**Danio rerio Phosphodiesterase (pde6b)**

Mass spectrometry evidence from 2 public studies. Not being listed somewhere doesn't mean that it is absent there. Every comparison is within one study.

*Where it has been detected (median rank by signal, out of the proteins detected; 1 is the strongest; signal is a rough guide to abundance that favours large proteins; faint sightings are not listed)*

- eye — rank 240 of 1700 (2 studies, 150 to 330)

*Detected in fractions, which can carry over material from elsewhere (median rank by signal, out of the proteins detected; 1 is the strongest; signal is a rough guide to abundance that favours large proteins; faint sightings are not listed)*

- retina photoreceptors, outer segments — rank 33 of 1000 (1 study)

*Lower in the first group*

- bbs1 knockout vs wild type [whole eyes of adult zebrafish]: 2x (n=4)